# PTPN12 (Uncharacterized protein) in Gallus gallus [A0A3Q3AP00]

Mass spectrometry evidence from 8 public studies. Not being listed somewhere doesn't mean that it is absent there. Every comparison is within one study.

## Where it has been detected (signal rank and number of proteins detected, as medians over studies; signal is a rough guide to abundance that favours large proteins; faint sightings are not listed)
- embryonic fibroblasts | rank 900 of 2300 (1 study)
- bursa of Fabricius (Gallus gallus with Reticuloendotheliosis virus) | rank 1700 of 5600 (1 study)
- midbrain | rank 1900 of 5800 (1 study)
- chondrogenic micromass culture | rank 2100 of 5900 (1 study)
- DT40 cells | rank 2200 of 4100 (1 study)
- liver | rank 3600 of 5300 (1 study)
- brain | rank 4100 of 6300 (1 study)

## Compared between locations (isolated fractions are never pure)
- migrasomes (collagen) vs cell body — Gallus gallus embryo cells — 1.5-fold lower (n=3)
- migrasomes (trypsin) vs cell body — Gallus gallus embryo cells — 1.7-fold lower (n=2)